PS O-40:5

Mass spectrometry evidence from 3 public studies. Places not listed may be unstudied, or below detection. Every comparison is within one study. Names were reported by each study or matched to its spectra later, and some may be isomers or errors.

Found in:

  MIA PaCa-2 cells (Homo sapiens) — 1 study
  frontal cortex (Homo sapiens) — 1 study
  brain (Mus musculus) — 1 study
  spinal cord (Mus musculus) — 1 study

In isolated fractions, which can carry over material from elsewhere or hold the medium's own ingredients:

  frontal cortex, extracellular vesicles (Homo sapiens) — 1 study

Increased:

  brain of Plp1-iCKO-Myrf mice | Cre-positive (Myrf loss) vs Cre-negative, 12 weeks after tamoxifen | 2.8× (n=5)
  spinal cord of Plp1-iCKO-Myrf mice | Cre-positive (Myrf loss) vs Cre-negative, 12 weeks after tamoxifen | 2.9× (n=5)